**Os10g0478200 (Malate dehydrogenase, cytoplasmic) in Oryza sativa**

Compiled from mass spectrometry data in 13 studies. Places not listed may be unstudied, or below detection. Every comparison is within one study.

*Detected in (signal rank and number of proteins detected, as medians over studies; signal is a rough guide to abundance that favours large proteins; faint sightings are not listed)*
• shoot — #18 of 4300 (1 study)
• shoot (Oryza sativa with Rhizoctonia solani) — #18 of 4300 (1 study)
• seedling — #18 of 4200 (1 study)
• cultured cells — #16 of 1900 (1 study)
• seed — #43 of 6000 (1 study)
• leaf — #59 of 4500 (8 studies, middle half 39 to 110)
• leaf (Oryza sativa with Schizotetranychus oryzae) — #37 of 510 (1 study)
• anther — #120 of 1700 (1 study)

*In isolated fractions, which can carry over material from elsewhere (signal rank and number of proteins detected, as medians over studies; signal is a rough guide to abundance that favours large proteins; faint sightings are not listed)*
• mature grain, starch granules — #33 of 1200 (1 study)
• shoot, extracellular vesicles — #190 of 3900 (1 study)
• shoot, extracellular vesicles (Oryza sativa with Rhizoctonia solani) — #180 of 3300 (1 study)

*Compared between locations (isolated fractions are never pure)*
• seed vs leaf, in Oryza sativa: 2.1-fold higher (n=3)